BAIAP2 BAR/IMD domain-containing adapter protein 2 in Bos taurus

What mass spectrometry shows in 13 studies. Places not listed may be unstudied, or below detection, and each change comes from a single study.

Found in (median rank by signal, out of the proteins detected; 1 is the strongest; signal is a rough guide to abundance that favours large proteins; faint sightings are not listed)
- kidney — #930 of 5200 (1 study)
- cerebral cortex — #460 of 1200 (1 study)
- blastocyst — #710 of 2200 (2 studies, 420 to 1000)
- arcuate nucleus — #1100 of 4300 (1 study)
- rumen epithelium — #900 of 3000 (1 study)
- testis — #1700 of 4400 (1 study)
- MDBK cells (Bos taurus with Caprine alphaherpesvirus 1) — #1600 of 3100 (1 study)
- anterior pituitary — #1800 of 3800 (1 study)
- MDBK cells — #1700 of 3100 (1 study)

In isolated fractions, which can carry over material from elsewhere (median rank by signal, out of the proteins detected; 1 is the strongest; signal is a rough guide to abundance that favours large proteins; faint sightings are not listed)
- uterine fluid, extracellular vesicles — #120 of 1600 (2 studies, 37 to 200)
- seminal plasma, extracellular vesicles — #340 of 1800 (1 study)

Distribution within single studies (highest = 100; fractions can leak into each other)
- blastocyst 100, 4-6 cell embryo 10

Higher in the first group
- blastocyst vs 8-12 cell stage, in pools of 4 in vivo-developed embryos from Holstein donor cows: quantified only in blastocyst (n=4)